CORO7 (Coronin) in Macaca fascicularis

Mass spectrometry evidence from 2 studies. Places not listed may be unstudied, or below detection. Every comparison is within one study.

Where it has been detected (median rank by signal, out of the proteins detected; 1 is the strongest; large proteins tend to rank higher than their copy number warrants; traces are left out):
* cerebral cortex: #3100 of 5300 (1 study)
* spinal cord: #3300 of 5200 (1 study)

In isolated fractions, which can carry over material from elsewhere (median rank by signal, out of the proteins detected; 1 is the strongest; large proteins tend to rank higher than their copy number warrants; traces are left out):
* cerebral cortex, synaptosomes: #1000 of 7900 (1 study)